## rpl18 (Large ribosomal subunit protein uL18c), Phaeodactylum tricornutum

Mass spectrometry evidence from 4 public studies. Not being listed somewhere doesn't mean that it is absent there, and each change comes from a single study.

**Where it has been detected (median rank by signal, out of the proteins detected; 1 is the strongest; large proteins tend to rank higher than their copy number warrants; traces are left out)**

- cultured cells  no. 840 of 3100 (4 studies, 450 to 1400)
- cultured cells (Phaeodactylum tricornutum with Rhodophyticola sp.)  no. 1400 of 4600 (1 study)
- cultured cells (Phaeodactylum tricornutum with Marinobacter sp.)  no. 1600 of 4300 (1 study)